# NCU06856 – Ubiquitin fusion degradation protein, Neurospora crassa [Q1K8J9]

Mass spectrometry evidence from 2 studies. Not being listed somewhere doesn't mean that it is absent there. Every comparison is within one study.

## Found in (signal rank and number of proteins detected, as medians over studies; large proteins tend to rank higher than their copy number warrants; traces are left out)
* conidia	#1300 of 3600 (1 study)
* mycelium	#1900 of 3600 (1 study)
* cultured cells	#1800 of 2800 (1 study)